Pyruvate oxidoreductase (Synthase) subunit gamma (porC) in Methanococcus maripaludis [Q6LX45]

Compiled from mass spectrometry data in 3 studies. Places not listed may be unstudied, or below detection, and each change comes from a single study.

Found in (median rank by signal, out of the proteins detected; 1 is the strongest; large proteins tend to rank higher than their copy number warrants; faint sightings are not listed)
- cultured cells; no. 210 of 730 (3 studies, 170 to 240)
- cultured cells (Methanococcus maripaludis with Desulfovibrio vulgaris); no. 1500 of 3000 (1 study)

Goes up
- syntrophic coculture of Methanococcus maripaludis and Desulfovibrio vulgaris; HR2 coculture sample 1000 vs ancestral coculture: 1.7-fold (n=5)